## Protein PRRC2C (Prrc2c) in Mus musculus (entries 1 to 245 of 491)

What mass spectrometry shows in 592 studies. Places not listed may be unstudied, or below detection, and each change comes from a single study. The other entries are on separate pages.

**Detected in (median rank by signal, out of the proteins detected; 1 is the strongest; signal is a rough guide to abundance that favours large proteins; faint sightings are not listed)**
- ML-1 cells	#100 of 7000 (1 study)
- E0771 cells	#100 of 6000 (1 study)
- lymph node T cells	#130 of 7000 (1 study)
- B16-F10 cells	#150 of 7400 (1 study)
- B16 cells	#140 of 5600 (1 study)
- MH22a cells	#150 of 6300 (1 study)
- KP-1 cells	#120 of 3600 (1 study)
- induced regulatory T cells	#150 of 3800 (1 study)
- LLC cells	#180 of 5500 (1 study)
- spinal cord neural stem cells	#210 of 5400 (1 study)
- embryo head	#240 of 7400 (1 study)
- KPK cells	#230 of 3700 (1 study)
- cortical neurons (Mus musculus with West Nile virus)	#270 of 4800 (1 study)
- colon epithelium (Mus musculus with Citrobacter rodentium)	#330 of 6300 (1 study)
- Th2 cells	#400 of 7200 (2 studies, 390 to 420)
- blood progenitor cells	#440 of 8300 (1 study)
- late 1-cell embryo	#390 of 5200 (2 studies, 230 to 550)
- activated CD4+ T cells	#390 of 4600 (2 studies, 360 to 420)
- spermatogonia	#470 of 5900 (2 studies, 400 to 530)
- late 2-cell embryo	#440 of 5200 (2 studies, 280 to 600)
- MutuDC cells	#500 of 6400 (1 study)
- fibroblasts	#520 of 6400 (2 studies, 380 to 650)
- liver sinusoidal endothelial cells	#520 of 6500 (1 study)
- colon epithelial cells	#500 of 5800 (4 studies, 290 to 1600)
- posterior presomitic mesoderm	#600 of 7400 (1 study)
- MII oocytes	#510 of 5200 (3 studies, 240 to 1600)
- Ba/F3 cells	#510 of 4900 (3 studies, 450 to 650)
- anterior presomitic mesoderm	#680 of 7500 (1 study)
- spermatocytes	#650 of 7000 (1 study)
- somites	#680 of 7500 (1 study)
- head	#600 of 5800 (1 study)
- spinal cord stem cell cultures	#610 of 4900 (1 study)
- activated B cells	#760 of 7800 (2 studies, 570 to 960)
- cytotoxic T cells	#710 of 6600 (5 studies, 590 to 870)
- skin fibroblasts	#650 of 5400 (1 study)
- preCFU-E bone marrow progenitors	#600 of 4400 (1 study)
- LM3 cells	#680 of 5800 (1 study)
- glomeruli	#920 of 9700 (1 study)
- CGR8 cells	#740 of 6000 (1 study)
- forebrain	#830 of 7600 (1 study)
- diaphragm	#750 of 6100 (1 study)
- lung fibroblasts	#810 of 7100 (1 study)
- hepatoma cells	#900 of 8600 (1 study)
- BMA3.1A7 cells	#740 of 5500 (1 study)
- tibialis anterior muscle	#440 of 1900 (1 study)
- AML cells	#760 of 5600 (1 study)
- thalamus	#970 of 8800 (1 study)
- B cells	#800 of 6000 (3 studies, 140 to 1000)
- Hoxb8-FL cells	#530 of 2600 (1 study)
- cortical neurons	#790 of 5800 (6 studies, 120 to 2600)
- preMegE bone marrow progenitors	#680 of 4200 (1 study)
- CLU177 cells	#680 of 4100 (1 study)
- embryonic stem cells	#760 of 4900 (25 studies, middle half 570 to 1100)
- blastocyst	#730 of 4400 (3 studies, 240 to 1100)
- cardiac endothelial cells	#530 of 2100 (1 study)
- activated splenocytes	#820 of 5000 (1 study)
- natural killer cells	#780 of 4600 (1 study)
- naive CD4+ T cells	#690 of 3500 (4 studies, 440 to 1300)
- bone marrow monocytes	#760 of 4100 (1 study)
- MEF cells	#860 of 5100 (1 study)
- naive CD8+ T cells	#830 of 4700 (2 studies, 800 to 860)
- neural progenitor cells	#840 of 4600 (2 studies, 740 to 950)
- lung tumor-derived cells	#530 of 1800 (1 study)
- reticulocytes	#560 of 2000 (1 study)
- T cells	#990 of 6100 (3 studies, 440 to 1100)
- colon (Mus musculus with Citrobacter rodentium)	#880 of 4700 (1 study)
- bone marrow inflammatory monocytes	#1000 of 6700 (1 study)
- J774A.1 cells	#990 of 5900 (1 study)
- 8-cell embryo	#810 of 3900 (2 studies, 480 to 1100)
- lung adenocarcinoma cells	#970 of 5500 (1 study)
- spleen B cells	#1000 of 5900 (2 studies, 880 to 1100)
- NIH-3T3 cells	#890 of 4600 (8 studies, middle half 740 to 970)
- bone marrow pro/pre-B cells	#860 of 4200 (1 study)
- RAW264.7 cells	#930 of 4900 (5 studies, 300 to 1800)
- leukemia stem cells	#1000 of 6100 (2 studies, 1000 to 1100)
- gastruloids	#960 of 5000 (1 study)
- peritoneal exudate cells	#940 of 4700 (1 study)
- kidney medullary cells	#910 of 4200 (1 study)
- pre-B cells	#780 of 3100 (1 study)
- lineage-negative bone marrow cells	#900 of 4000 (1 study)
- pancreatic epithelial cells	#1000 of 5400 (1 study)
- muscle stem cells	#1100 of 5900 (2 studies, 790 to 1400)
- Th17 cells	#970 of 4600 (2 studies, 240 to 1700)
- MPC3 cells	#720 of 2500 (1 study)
- BV-2 cells	#1100 of 6100 (4 studies, 160 to 2500)
- neuroblastoma tumor	#1300 of 8200 (2 studies, 1100 to 1600)
- intestine	#1300 of 7600 (3 studies, 500 to 2100)
- neural stem cells	#960 of 4000 (3 studies, 820 to 1500)
- neocortex	#1100 of 5100 (1 study)
- CT26 cells	#700 of 2100 (1 study)
- lung tumor	#1100 of 5000 (2 studies, 700 to 1500)
- bone marrow-derived macrophages	#1200 of 5600 (10 studies, middle half 300 to 1700)
- CD4+ T cells	#1300 of 6600 (8 studies, middle half 950 to 1400)
- prefrontal cortex	#1200 of 5600 (4 studies, 570 to 2200)
- pluripotent stem cells	#1400 of 7000 (1 study)
- CD8+ T cells	#1300 of 6500 (15 studies, middle half 620 to 1700)
- retinal progenitor cells	#1100 of 4700 (1 study)
- kidney abscess (Mus musculus with Staphylococcus aureus)	#760 of 2100 (1 study)
- podocytes	#1200 of 5500 (2 studies, 820 to 1600)
- cultured hippocampal neurons	#1100 of 4400 (1 study)
- Pfa1 cells	#1100 of 4100 (1 study)
- embryonic fibroblasts	#1200 of 5000 (25 studies, middle half 970 to 1400)
- embryonic cerebral cortex	#1300 of 6200 (2 studies, 1200 to 1500)
- cerebral cortex	#1300 of 5600 (10 studies, middle half 800 to 2400)
- astrocytes	#1400 of 6800 (2 studies, 530 to 2300)
- tenocytes	#1400 of 6200 (1 study)
- immortalized bone marrow-derived macrophages	#1200 of 4400 (5 studies, 880 to 1800)
- pancreatic cancer cells	#1500 of 7100 (1 study)
- cancer-associated fibroblasts	#1300 of 5500 (1 study)
- mast cells	#1400 of 6600 (1 study)
- osteoclasts	#1000 of 3400 (1 study)
- Neuro-2a cells	#1500 of 6900 (3 studies, 890 to 1700)
- intestinal organoids	#1200 of 4600 (3 studies, 920 to 1700)
- hepatocytes	#1300 of 5300 (4 studies, 760 to 2800)
- primary myoblasts	#1300 of 5000 (2 studies, 880 to 1700)
- immortalized macrophages	#1100 of 3400 (2 studies, 570 to 1500)
- mIMCD-3 cells	#1300 of 5100 (2 studies, 740 to 1800)
- Renca cells	#550 of 920 (1 study)
- NSC-34 cells	#1500 of 6300 (1 study)
- blood basophils	#1100 of 3700 (1 study)
- abscess interface (Mus musculus with Staphylococcus aureus)	#860 of 2200 (1 study)
- Hoxb8 progenitor cells	#1300 of 4800 (1 study)
- cardiac outflow tract	#1500 of 6200 (1 study)
- monocytic MDSCs	#820 of 1900 (1 study)
- RAW264.7 cells (Mus musculus with Streptococcus suis)	#1000 of 2800 (1 study)
- thymus	#1700 of 7800 (3 studies, 810 to 1900)
- AML12 cells	#1200 of 4100 (3 studies, 1100 to 2000)
- inhibitory forebrain neurons	#1200 of 3800 (1 study)
- C2C12 cells	#1700 of 7200 (1 study)
- cortical GFP-negative cells	#1400 of 4700 (1 study)
- ileum	#1600 of 6100 (1 study)
- IMG microglial cells	#1800 of 7700 (2 studies, 1400 to 2100)
- peritoneal mast cells	#1400 of 4700 (1 study)
- proximal colon	#1600 of 5900 (1 study)
- NCU10K cells	#1200 of 3600 (1 study)
- femur	#1600 of 6200 (1 study)
- distal colon	#1600 of 6000 (1 study)
- glomerular endothelial cells	#1300 of 4000 (1 study)
- bEnd.3 cells	#1500 of 5300 (2 studies, 800 to 2200)
- retina	#1400 of 4500 (12 studies, middle half 1100 to 2500)
- T-cell blasts	#1300 of 4100 (1 study)
- ovary	#1700 of 6900 (2 studies, 1500 to 2000)
- liver endothelial cells	#1300 of 4100 (1 study)
- RIL-175 cells	#920 of 1900 (1 study)
- bone marrow neutrophils	#1400 of 4000 (3 studies, 890 to 2200)
- N9 microglia	#1700 of 6300 (1 study)
- lung	#1700 of 6000 (16 studies, middle half 1300 to 2000)
- lens	#1200 of 3100 (2 studies, 730 to 1700)
- muscle satellite cells	#1100 of 2700 (1 study)
- MIN6 cells	#1600 of 5600 (2 studies, 1500 to 1700)
- TtT/GF cells	#970 of 2000 (1 study)
- pericytes	#1500 of 5000 (1 study)
- pancreas	#1900 of 7400 (2 studies, 1800 to 1900)
- midbrain	#1600 of 5100 (1 study)
- GT1-7 cells	#1400 of 3700 (1 study)
- full-grown oocytes	#1300 of 3200 (2 studies, 560 to 2000)
- pelvis	#1800 of 6100 (1 study)
- pancreatic islets	#2000 of 7200 (4 studies, 380 to 2900)
- microglia	#1900 of 6100 (8 studies, middle half 1600 to 2100)
- spleen	#2000 of 6600 (11 studies, middle half 1200 to 2600)
- tail tendon	#1200 of 2300 (1 study)
- primary hepatocytes	#1700 of 4900 (2 studies, 690 to 2700)
- primary neurons	#2300 of 9200 (1 study)
- cortex	#2000 of 6700 (1 study)
- heart left ventricle	#1700 of 5000 (3 studies, 1600 to 1800)
- spinal cord macrophages	#2300 of 8400 (1 study)
- embryo	#1800 of 5400 (2 studies, 640 to 3000)
- hematopoietic stem cells	#980 of 1500 (3 studies, 790 to 1600)
- renal proximal tubule cells	#1100 of 2000 (1 study)
- neural retina	#2000 of 6200 (2 studies, 1600 to 2400)
- Paneth cells (Mus musculus with Salmonella enterica)	#1700 of 4600 (1 study)
- forearm bone	#2000 of 6400 (1 study)
- C2C12 myotubes	#1900 of 5400 (2 studies, 1500 to 2200)
- brain	#2000 of 5800 (31 studies, middle half 1200 to 2500)
- glomerulus	#1900 of 5100 (4 studies, 1200 to 4200)
- mammary tumor cells	#1400 of 2800 (2 studies, 1000 to 1700)
- cortical astrocytes	#2100 of 6500 (1 study)
- testis	#2200 of 7200 (5 studies, 1100 to 3500)
- striatum	#2000 of 5700 (7 studies, 460 to 3200)
- kidney glomerulus	#2500 of 8800 (1 study)
- γδT17 cells	#2100 of 6100 (1 study)
- Paneth cells	#1800 of 4600 (1 study)
- colon absorptive progenitor cells	#1100 of 1600 (1 study)
- spinal cord	#2000 of 5300 (2 studies, 1800 to 2100)
- small cell lung cancer cells	#2000 of 5700 (1 study)
- epididymal white adipose tissue	#2100 of 6200 (3 studies, 1600 to 4800)
- oocytes	#1600 of 3600 (4 studies, 370 to 2100)
- marginal zone B cells	#1900 of 4900 (1 study)
- splenic marginal zone B cells	#1900 of 4900 (1 study)
- left ventricle	#2000 of 5100 (2 studies, 1600 to 2300)
- dorsal root ganglion macrophages	#1200 of 1900 (1 study)
- hypothalamus	#2200 of 6200 (6 studies, 1500 to 3300)
- mesangial cells	#1600 of 3500 (1 study)
- left atrium	#2100 of 5300 (2 studies, 1800 to 2300)
- olfactory bulb	#2100 of 5200 (2 studies, 1100 to 3000)
- Y1 cells	#1700 of 3400 (1 study)
- paw skin	#2400 of 6900 (2 studies, 2300 to 2500)
- kidney cortex	#1200 of 1800 (1 study)
- right atrium	#2100 of 5500 (2 studies, 1900 to 2400)
- liver	#2100 of 5300 (61 studies, middle half 1400 to 2600)
- Hepa 1-6 cells	#2500 of 7800 (1 study)
- bone marrow	#2300 of 6200 (3 studies, 1200 to 3300)
- macrophages	#2200 of 5500 (2 studies, 2100 to 2300)
- cortico-hippocampal neurons	#1800 of 3800 (1 study)
- 1-cell embryo	#1500 of 2500 (1 study)
- hippocampus	#2100 of 5000 (26 studies, middle half 1600 to 3000)
- large intestine	#2600 of 7300 (1 study)
- pancreatic cancer organoids	#2100 of 5100 (1 study)
- Pfa1 embryonic fibroblasts	#1300 of 1900 (1 study)
- cecal submucosal edema	#1400 of 2100 (1 study)
- cecum	#2000 of 4200 (1 study)
- cerebellum	#2300 of 5700 (8 studies, middle half 1900 to 2700)
- dorsal root ganglion	#2700 of 7900 (3 studies, 580 to 2800)
- Hoxb8-derived macrophages	#2200 of 5100 (2 studies, 1600 to 2800)
- kidney tubules	#2400 of 6100 (2 studies, 2100 to 2800)
- heart	#2100 of 4800 (14 studies, middle half 1600 to 2900)
- hippocampal neurons	#2700 of 7300 (2 studies, 2100 to 3200)
- hippocampal CA pyramidal cell layer	#1900 of 3800 (1 study)
- round spermatids	#2500 of 6100 (2 studies, 1400 to 3600)
- forebrain excitatory neurons	#2200 of 4700 (1 study)
- jejunum	#2300 of 5400 (3 studies, 1700 to 2900)
- hematopoietic progenitor cells	#2600 of 6600 (1 study)
- gonadal white adipocytes	#2800 of 7600 (1 study)
- colon	#2500 of 6100 (6 studies, 1600 to 3300)
- nucleus pulposus	#2100 of 4300 (1 study)
- intestinal epithelial cells	#2800 of 7300 (1 study)
- cultured microglia	#2800 of 7000 (1 study)
- stomach	#2900 of 7700 (3 studies, 2300 to 3200)
- iKras PDAC cells	#2400 of 5100 (1 study)
- right ventricle	#2300 of 4900 (2 studies, 1800 to 2800)
- peritoneal macrophages	#2800 of 6800 (1 study)
- alveolar type 2 cells	#2100 of 3700 (1 study)
- lung neutrophils	#2100 of 4000 (2 studies, 1600 to 2600)
- skeletal muscle	#2100 of 3800 (5 studies, 1500 to 3600)
- intestinal crypts	#2100 of 3800 (2 studies, 2000 to 2200)
- muscle	#2000 of 3500 (2 studies, 1800 to 2300)
- muscle-tendon junction	#2000 of 3400 (1 study)
- aorta	#2400 of 4800 (1 study)
- granulosa cells	#2000 of 3200 (1 study)
- preosteoclasts	#2600 of 5600 (1 study)
- kidney	#2700 of 5900 (15 studies, middle half 2300 to 3000)
- synovial fluid cells	#2000 of 3100 (1 study)
- dentate gyrus granule cell layer	#2200 of 3700 (1 study)
- tendon	#2200 of 3600 (1 study)
- visceral adipose tissue	#2900 of 6300 (2 studies, 1800 to 3900)